# Bag6 (Large proline-rich protein BAG6), Mus musculus (entries 1 to 200 of 401)

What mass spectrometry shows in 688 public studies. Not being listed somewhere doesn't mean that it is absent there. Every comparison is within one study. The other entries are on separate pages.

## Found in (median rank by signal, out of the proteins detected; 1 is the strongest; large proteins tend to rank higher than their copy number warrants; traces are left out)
* sperm  no. 300 of 4200 (3 studies, 220 to 430)
* MH22a cells  no. 400 of 6300 (1 study)
* spermatocytes  no. 570 of 7000 (1 study)
* round spermatids  no. 560 of 6100 (2 studies, 440 to 690)
* testis  no. 540 of 5200 (9 studies, middle half 450 to 590)
* spermatogonia  no. 620 of 5900 (2 studies, 420 to 820)
* activated CD4+ T cells  no. 580 of 4600 (2 studies, 490 to 670)
* late 1-cell embryo  no. 690 of 5200 (2 studies, 600 to 770)
* nucleus pulposus  no. 640 of 4300 (1 study)
* late 2-cell embryo  no. 720 of 5200 (2 studies, 610 to 830)
* Pfa1 embryonic fibroblasts  no. 440 of 1900 (1 study)
* Paneth cells (Mus musculus with Salmonella enterica)  no. 700 of 4600 (1 study)
* retinal progenitor cells  no. 720 of 4700 (1 study)
* induced regulatory T cells  no. 650 of 3800 (1 study)
* Paneth cells  no. 720 of 4600 (1 study)
* LM3 cells  no. 820 of 5800 (1 study)
* CLU177 cells  no. 690 of 4100 (1 study)
* NSC-34 cells  no. 880 of 6300 (1 study)
* anterior presomitic mesoderm  no. 960 of 7500 (1 study)
* femur  no. 890 of 6200 (1 study)
* Neuro-2a cells  no. 830 of 5200 (4 studies, 740 to 1400)
* mIMCD-3 cells  no. 820 of 5100 (2 studies, 490 to 1100)
* ML-1 cells  no. 970 of 7000 (1 study)
* midbrain  no. 830 of 5100 (1 study)
* somites  no. 1000 of 7500 (1 study)
* ileum  no. 920 of 6100 (1 study)
* spinal cord neural stem cells  no. 870 of 5400 (1 study)
* MII oocytes  no. 860 of 5200 (3 studies, 720 to 880)
* neural progenitor cells  no. 810 of 4600 (2 studies, 730 to 900)
* head  no. 920 of 5800 (1 study)
* pancreatic epithelial cells  no. 890 of 5400 (1 study)
* posterior presomitic mesoderm  no. 1000 of 7400 (1 study)
* blood progenitor cells  no. 1100 of 8300 (1 study)
* embryo  no. 900 of 5400 (2 studies, 790 to 1000)
* embryo head  no. 1100 of 7400 (1 study)
* C2C12 cells  no. 970 of 6100 (2 studies, 810 to 1100)
* germinal vesicle oocytes  no. 770 of 3800 (2 studies, 580 to 960)
* NIH-3T3 cells  no. 910 of 4900 (7 studies, 830 to 1500)
* cortex  no. 960 of 5400 (2 studies, 680 to 1300)
* fibroblasts  no. 1000 of 6400 (2 studies, 930 to 1200)
* kidney medullary cells  no. 850 of 4200 (1 study)
* pelvis  no. 1000 of 6100 (1 study)
* distal colon  no. 1000 of 6000 (1 study)
* lung tumor  no. 940 of 5000 (2 studies, 740 to 1100)
* cytotoxic T cells  no. 1100 of 6600 (5 studies, 890 to 1200)
* proximal colon  no. 1000 of 5900 (1 study)
* iKras PDAC cells  no. 970 of 5100 (1 study)
* gastruloids  no. 980 of 5000 (1 study)
* forearm bone  no. 1100 of 6400 (1 study)
* reticulocytes  no. 620 of 2000 (1 study)
* B16 cells  no. 1000 of 5600 (1 study)
* hepatoma cells  no. 1300 of 8600 (1 study)
* muscle satellite cells  no. 730 of 2700 (1 study)
* MPC3 cells  no. 710 of 2500 (1 study)
* MutuDC cells  no. 1200 of 6400 (1 study)
* Th2 cells  no. 1200 of 7200 (2 studies, 1100 to 1400)
* Ba/F3 cells  no. 1000 of 4900 (3 studies, 1000 to 1200)
* hippocampal neurons  no. 1300 of 7300 (2 studies, 1000 to 1500)
* BV-2 cells  no. 1100 of 6000 (5 studies, 390 to 1400)
* embryonic fibroblasts  no. 1100 of 5300 (24 studies, middle half 780 to 1400)
* cortical cultures  no. 770 of 2700 (2 studies, 260 to 1300)
* cortical neurons (Mus musculus with West Nile virus)  no. 1000 of 4800 (1 study)
* ovary  no. 1300 of 6900 (2 studies, 1100 to 1400)
* cortical neurons  no. 1100 of 5200 (8 studies, middle half 1100 to 1300)
* C2C12 myotubes  no. 930 of 3700 (4 studies, 690 to 1700)
* activated B cells  no. 1300 of 7800 (2 studies, 1000 to 1700)
* glomeruli  no. 1500 of 9700 (1 study)
* NCU10K cells  no. 920 of 3600 (1 study)
* neocortex  no. 1100 of 5100 (1 study)
* GT1-7 cells  no. 950 of 3700 (1 study)
* embryonic stem cells  no. 1100 of 5000 (25 studies, middle half 960 to 1500)
* blastocyst  no. 1000 of 4300 (4 studies, 910 to 1400)
* B16-F10 cells  no. 1400 of 7400 (1 study)
* Pfa1 cells  no. 1000 of 4100 (1 study)
* CD8+ T cells  no. 1300 of 6500 (14 studies, middle half 1100 to 1600)
* mast cells  no. 1300 of 6600 (1 study)
* cortical astrocytes  no. 1300 of 6500 (1 study)
* cardiac outflow tract  no. 1300 of 6200 (1 study)
* AML cells  no. 1200 of 5600 (1 study)
* bEnd.3 cells  no. 1200 of 5300 (2 studies, 900 to 1500)
* bone marrow pro/pre-B cells  no. 1100 of 4200 (1 study)
* liver sinusoidal endothelial cells  no. 1300 of 6500 (1 study)
* N9 microglia  no. 1300 of 6300 (1 study)
* activated splenocytes  no. 1200 of 5000 (1 study)
* neuroblastoma tumor  no. 1500 of 8200 (2 studies, 680 to 2300)
* corpus callosum  no. 1200 of 5100 (2 studies, 1100 to 1300)
* nucleus accumbens  no. 1200 of 5400 (1 study)
* frontal cortex  no. 1200 of 5400 (2 studies, 450 to 2000)
* B cells  no. 1400 of 6800 (2 studies, 900 to 1900)
* pancreatic islets  no. 1400 of 7200 (4 studies, 1400 to 1600)
* small cell lung cancer cells  no. 1300 of 5700 (1 study)
* intestinal crypts  no. 1000 of 3800 (2 studies, 750 to 1300)
* BMA3.1A7 cells  no. 1300 of 5500 (1 study)
* renal proximal tubule cells  no. 780 of 2000 (1 study)
* Hoxb8 progenitor cells  no. 1200 of 4800 (1 study)
* quadriceps muscle  no. 1100 of 4200 (2 studies, 860 to 1400)
* hypothalamus  no. 1400 of 6000 (7 studies, 860 to 1600)
* intestinal crypt (Paneth cell-enriched)  no. 560 of 1000 (1 study)
* lung fibroblasts  no. 1500 of 7100 (1 study)
* E0771 cells  no. 1400 of 6000 (1 study)
* tail tendon  no. 860 of 2300 (1 study)
* lung adenocarcinoma cells  no. 1300 of 5500 (1 study)
* lineage-negative bone marrow cells  no. 1100 of 4000 (1 study)
* embryonic cerebral cortex  no. 1400 of 6200 (2 studies, 1100 to 1800)
* pericytes  no. 1300 of 5000 (1 study)
* Th17 cells  no. 1200 of 4600 (2 studies, 1100 to 1300)
* activated T cells  no. 860 of 2300 (1 study)
* cortical cultures (Mus musculus with Human alphaherpesvirus 1)  no. 1200 of 4100 (1 study)
* LLC cells  no. 1300 of 5500 (1 study)
* CGR8 cells  no. 1400 of 6000 (1 study)
* thalamus  no. 1700 of 8800 (1 study)
* striatum  no. 1300 of 5400 (8 studies, middle half 1100 to 1900)
* neural stem cells  no. 1200 of 4000 (3 studies, 630 to 1200)
* thymus  no. 1600 of 7800 (3 studies, 1000 to 1700)
* immortalized macrophages  no. 1300 of 4900 (1 study)
* primary myoblasts  no. 1300 of 5000 (2 studies, 1100 to 1500)
* spinal cord stem cell cultures  no. 1300 of 4900 (1 study)
* hippocampal slice culture  no. 780 of 1800 (1 study)
* full-grown oocytes  no. 1100 of 3200 (2 studies)
* pluripotent stem cells  no. 1600 of 7000 (1 study)
* CD4+ T cells  no. 1600 of 7100 (7 studies, 1100 to 2500)
* TtT/GF cells  no. 850 of 2000 (1 study)
* neural retina  no. 1500 of 6200 (2 studies, 1400 to 1700)
* retina  no. 1300 of 4500 (12 studies, middle half 960 to 1600)
* diaphragm  no. 1500 of 6100 (1 study)
* medial prefrontal cortex  no. 940 of 2400 (1 study)
* oocytes and preimplantation embryos  no. 990 of 2600 (1 study)
* podocytes  no. 1400 of 5500 (2 studies, 690 to 2200)
* cardiac endothelial cells  no. 900 of 2100 (1 study)
* heart left ventricle  no. 1300 of 4600 (4 studies, 1200 to 1900)
* alveolar type 2 cells  no. 1200 of 3700 (1 study)
* lung tumor-derived cells  no. 840 of 1800 (1 study)
* pancreatic cancer organoids  no. 1400 of 5100 (1 study)
* pancreatic cancer cells  no. 1700 of 7100 (1 study)
* bone marrow monocytes  no. 1300 of 4100 (1 study)
* brain  no. 1400 of 5000 (44 studies, middle half 1100 to 1700)
* AML12 cells  no. 1300 of 4100 (3 studies, 1200 to 1300)
* lens  no. 1100 of 3100 (2 studies, 900 to 1300)
* colon (Mus musculus with Citrobacter rodentium)  no. 1400 of 4700 (1 study)
* triceps brachii muscle  no. 900 of 2000 (1 study)
* MEF cells  no. 1400 of 5100 (1 study)
* naive CD4+ T cells  no. 1300 of 3800 (3 studies, 1200 to 1800)
* RAW264.7 cells  no. 1500 of 5100 (4 studies, 920 to 1800)
* forebrain  no. 1800 of 7600 (1 study)
* calvarial osteoblasts  no. 1400 of 4800 (1 study)
* lymph node T cells  no. 1700 of 7000 (1 study)
* J774A.1 cells  no. 1600 of 5900 (1 study)
* 4-cell embryo  no. 870 of 1700 (4 studies, 670 to 950)
* RAW264.7 cells (Mus musculus with Streptococcus suis)  no. 1100 of 2800 (1 study)
* primary neurons  no. 2000 of 9200 (1 study)
* calvaria  no. 1400 of 4600 (1 study)
* T cells  no. 1700 of 6100 (3 studies, 1300 to 2100)
* CT26 cells  no. 980 of 2100 (1 study)
* intestinal smooth muscle  no. 670 of 960 (1 study)
* cerebral cortex  no. 1500 of 5000 (13 studies, middle half 1400 to 1600)
* right ventricle  no. 1500 of 4900 (3 studies, 1300 to 1600)
* spinal cord  no. 1200 of 3300 (5 studies, 620 to 1900)
* intestine  no. 1700 of 6000 (4 studies, 1400 to 2000)
* epididymal white adipose tissue  no. 1600 of 5500 (4 studies, 960 to 2900)
* 8-cell embryo  no. 940 of 1900 (4 studies, 680 to 990)
* immortalized bone marrow-derived macrophages  no. 1400 of 4400 (5 studies, 690 to 2100)
* skin fibroblasts  no. 1600 of 5400 (1 study)
* IMG microglial cells  no. 1900 of 7700 (2 studies, 1600 to 2200)
* 1-cell embryo  no. 980 of 2000 (2 studies, 960 to 1000)
* left ventricle  no. 1500 of 4900 (4 studies, 1300 to 1700)
* tibialis anterior muscle  no. 1200 of 3000 (1 study)
* hippocampal graft (Homo sapiens with Mus musculus)  no. 1900 of 7600 (1 study)
* jejunum  no. 1600 of 5400 (3 studies, 1400 to 2400)
* cultured microglia  no. 1900 of 7000 (1 study)
* MIN6 cells  no. 1700 of 5600 (2 studies, 1300 to 2100)
* mixed forebrain culture  no. 1300 of 3300 (1 study)
* adipose tissue  no. 1800 of 6500 (1 study)
* astrocytes  no. 1900 of 6800 (2 studies, 1300 to 2400)
* mammary tumor cells  no. 1200 of 2800 (2 studies, 870 to 1500)
* oocytes  no. 1000 of 2000 (7 studies, 570 to 1600)
* hippocampus  no. 1500 of 4300 (40 studies, middle half 1200 to 1700)
* hematopoietic progenitor cells  no. 1900 of 6600 (1 study)
* cerebellum  no. 1600 of 4500 (10 studies, middle half 1300 to 1900)
* kidney glomerulus  no. 2200 of 8800 (1 study)
* cortico-hippocampal neurons  no. 1400 of 3800 (1 study)
* heart  no. 1500 of 4000 (28 studies, middle half 1200 to 1800)
* prefrontal cortex  no. 1700 of 5600 (4 studies, 1500 to 2500)
* visceral adipose tissue  no. 1900 of 6300 (2 studies, 1200 to 2500)
* forebrain excitatory neurons  no. 1600 of 4700 (1 study)
* gonadal adipose tissue  no. 1900 of 6400 (1 study)
* muscle stem cells  no. 1800 of 5900 (2 studies, 1200 to 2400)
* pre-B cells  no. 1300 of 3000 (2 studies, 890 to 1700)
* 3T3-L1 adipocytes  no. 1300 of 3000 (1 study)
* liver endothelial cells  no. 1500 of 4100 (1 study)
* soleus muscle  no. 1600 of 4800 (5 studies, 1000 to 2000)
* spleen B cells  no. 1800 of 5900 (2 studies, 1800 to 1900)
* skin  no. 1800 of 5500 (2 studies, 1700 to 1800)
* T-cell blasts  no. 1500 of 4100 (1 study)
* right atrium  no. 1800 of 5500 (2 studies, 1500 to 2100)
* bone marrow  no. 1600 of 4400 (4 studies, 1500 to 2100)
* intestinal organoids  no. 1600 of 4600 (3 studies, 1500 to 1800)
* morula  no. 980 of 1600 (3 studies, 790 to 980)
* rectus femoris muscle  no. 1300 of 2700 (1 study)
* heart infarct border zone  no. 1300 of 2900 (1 study)
* bone marrow-derived macrophages  no. 1600 of 4300 (12 studies, middle half 1400 to 1900)